== Muscle-specific protein 300 kDa, isoform G (Msp-300) in Drosophila melanogaster ==

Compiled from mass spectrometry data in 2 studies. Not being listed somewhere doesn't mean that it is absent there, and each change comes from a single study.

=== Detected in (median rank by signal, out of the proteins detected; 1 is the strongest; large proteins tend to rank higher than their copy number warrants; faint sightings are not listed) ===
* female reproductive tract; rank 100 of 1700 (1 study)
* whole body; rank 180 of 3100 (1 study)
* male accessory gland; rank 960 of 1500 (1 study)